Title: BIG3 (Brefeldin A-inhibited guanine nucleotide-exchange protein 3) in Arabidopsis thaliana

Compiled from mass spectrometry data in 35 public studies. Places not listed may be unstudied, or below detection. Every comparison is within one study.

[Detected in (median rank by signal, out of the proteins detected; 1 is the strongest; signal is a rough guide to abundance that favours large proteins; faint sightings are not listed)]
- leaf epidermis; #500 of 3700 (1 study)
- leaf epidermis (Arabidopsis thaliana with Fusarium graminearum); #580 of 3600 (1 study)
- root; #1200 of 6600 (5 studies, 1100 to 1800)
- cultured cells; #1600 of 5100 (2 studies, 1400 to 1800)
- whole plant; #1700 of 4800 (4 studies, 1200 to 3500)
- seedling; #1700 of 4500 (14 studies, middle half 1400 to 2600)
- seed; #2500 of 7800 (1 study)
- shoot; #2000 of 4400 (5 studies, 750 to 2300)
- mature pollen; #2000 of 3700 (1 study)
- leaf; #2000 of 3100 (3 studies, 1200 to 2100)
- cell suspension culture; #2800 of 4800 (1 study)

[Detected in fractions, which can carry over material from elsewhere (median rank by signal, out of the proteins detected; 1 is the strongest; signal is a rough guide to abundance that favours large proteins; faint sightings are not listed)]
- seed, polysomes; #1200 of 6400 (1 study)

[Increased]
- seeds of Arabidopsis thaliana accession Col-0 | imbibed (48 h) vs freshly harvested seeds, polysomal fraction | 4.6× (n=3)
- seeds of Arabidopsis thaliana accession Cvi-0 | imbibed (48 h) vs after-ripened seeds, monosomal fraction | 2.8× (n=3)

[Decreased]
- whole seedlings of Arabidopsis thaliana Col-0 grown 3 days in the dark | 48 h white light vs 0 h (etiolated) | 1.9× (n=3)
- whole seedlings of Arabidopsis thaliana Col-0 grown 3 days in the dark | 72 h white light vs 0 h (etiolated) | 1.6× (n=3)
- Arabidopsis thaliana plants | carbon starvation vs control with carbon, in atg7 knockout | 1.8× (n=4)
- Arabidopsis thaliana plants | carbon starvation vs control with carbon, in atg8 nine-gene mutant | 1.8× (n=4)

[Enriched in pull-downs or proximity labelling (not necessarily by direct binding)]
- GFP-trap pull-downs from rosette leaves of Arabidopsis thaliana 6 h after Pf0-1 avrRps4 infiltration | YFP-PAD4 pull-down vs YFP alone | 2.5× (n=4)
- anti-GFP pull-downs from 7-day-old Arabidopsis thaliana seedlings expressing AP-3β-GFP vs anti-GFP pull-downs from 7-day-old Arabidopsis thaliana seedlings expressing GFP | AP-3β-GFP pull-down vs GFP alone | quantified only in AP-3β-GFP (n=2)
- streptavidin pull-downs from biotin-treated rhm1-1 mutant seedlings expressing TurboID-YFP-LTI6b vs streptavidin pull-downs from biotin-treated rhm1-1 mutant seedlings without TurboID construct | TurboID-YFP-LTI6b pull-down vs untagged rhm1-1 background | 7.1× (n=3)